Title: Spermatogenesis associated 2-like (Spata2L) in Rattus norvegicus

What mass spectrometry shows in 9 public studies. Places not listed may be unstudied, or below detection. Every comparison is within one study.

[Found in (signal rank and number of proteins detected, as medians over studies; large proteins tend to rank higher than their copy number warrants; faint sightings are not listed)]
* medial prefrontal cortex: #1900 of 4500 (1 study)
* nucleus accumbens: #2300 of 5900 (2 studies, 2100 to 2500)
* hippocampus: #2300 of 5600 (5 studies, 2100 to 5100)
* medial amygdala: #3000 of 4500 (1 study)
* frontal cortex: #3800 of 5800 (2 studies, 2900 to 4700)